# RFLNB, Uncharacterized protein in Gallus gallus [E1BVJ1]

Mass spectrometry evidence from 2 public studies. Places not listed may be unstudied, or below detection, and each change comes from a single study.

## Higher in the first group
- chondrogenic micromass cultures from chicken embryonic limb bud chondroprogenitor cells; day 6 vs day 1 of chondrogenic culture: 4.4× (n=3)

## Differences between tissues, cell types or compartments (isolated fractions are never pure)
- Gallus gallus embryo cells; migrasomes (collagen) vs cell body: 2.2× lower (n=3)
- Gallus gallus embryo cells; migrasomes (trypsin) vs cell body: 2× lower (n=2)